== Gallus gallus LOC100857622 – EXPERA domain-containing protein ==

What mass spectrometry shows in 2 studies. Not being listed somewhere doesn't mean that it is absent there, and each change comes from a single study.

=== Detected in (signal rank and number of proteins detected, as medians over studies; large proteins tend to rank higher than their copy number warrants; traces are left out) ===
- chondrogenic micromass culture | rank 880 of 5900 (1 study)

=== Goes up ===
- chondrogenic micromass cultures from chicken embryonic limb bud chondroprogenitor cells; day 15 vs day 1 of chondrogenic culture: 1.6-fold (n=3)
- chondrogenic micromass cultures from chicken embryonic limb bud chondroprogenitor cells; day 6 vs day 1 of chondrogenic culture: 1.7-fold (n=3)

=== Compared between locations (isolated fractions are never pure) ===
- Gallus gallus embryo cells; migrasomes (collagen) vs cell body: 3.5-fold higher (n=3)
- Gallus gallus embryo cells; migrasomes (trypsin) vs cell body: 2.8-fold higher (n=2)